Cer 18:1;O3/25:0;O

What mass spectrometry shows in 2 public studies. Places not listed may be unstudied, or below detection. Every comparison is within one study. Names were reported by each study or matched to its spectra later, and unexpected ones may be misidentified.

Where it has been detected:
whole body (Haemonchus contortus); 1 study
intestinal lumen (Homo sapiens); 1 study
stool (Homo sapiens); 1 study